# Tbk1 Serine/threonine-protein kinase TBK1 in Rattus norvegicus

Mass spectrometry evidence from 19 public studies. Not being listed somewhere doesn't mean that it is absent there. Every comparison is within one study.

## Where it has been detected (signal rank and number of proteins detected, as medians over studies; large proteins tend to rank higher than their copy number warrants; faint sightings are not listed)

• NR8383 cells: rank 2300 of 6000 (1 study)
• primitive heart tube: rank 2600 of 7100 (1 study)
• INS-1E cells: rank 3300 of 10000 (1 study)
• R28 cells: rank 2200 of 4200 (1 study)
• heart primordium: rank 2900 of 7200 (1 study)
• heart: rank 2800 of 6500 (2 studies, 2700 to 2900)
• neurointermediate lobe of pituitary: rank 3000 of 7400 (2 studies, 2700 to 3200)
• cultured neuronal cells: rank 3100 of 6300 (1 study)
• INS-1 cells: rank 2800 of 5000 (1 study)
• spinal cord: rank 3300 of 6700 (2 studies, 3000 to 3700)
• glomerulus: rank 3400 of 6200 (1 study)
• kidney tubules: rank 3400 of 5900 (1 study)
• right atrium: rank 3400 of 5700 (1 study)
• cardiomyocytes: rank 3400 of 5500 (1 study)
• left atrium: rank 3500 of 5600 (1 study)
• hippocampus: rank 4500 of 8000 (3 studies, 2600 to 5000)

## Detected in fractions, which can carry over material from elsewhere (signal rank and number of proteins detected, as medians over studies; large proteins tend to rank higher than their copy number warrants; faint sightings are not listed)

• INS-1E cells, cytoplasm: rank 1900 of 6800 (1 study)

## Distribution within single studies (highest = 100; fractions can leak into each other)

• fractions of INS-1E cells: cytoplasm 100, whole 44, nucleus 33, membranes 8

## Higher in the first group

• spontaneously hypertensive vs normotensive Wistar Kyoto rats at 30 weeks, in cerebral arteries of spontaneously hypertensive rats vs cerebral arteries of Wistar Kyoto rats: 3.6× (n=4)

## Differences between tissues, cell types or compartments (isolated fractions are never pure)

• cytoplasm vs total lysate, in Rattus norvegicus INS-1E cells: 1.7× higher (n=3)
• membrane fraction vs total lysate, in Rattus norvegicus INS-1E cells: 6.7× lower (n=3)
• left atrium vs left ventricle, in heart tissue of rats: 2.3× higher (n=3)
• right atrium vs right ventricle, in heart tissue of rats: 2.8× higher (n=3)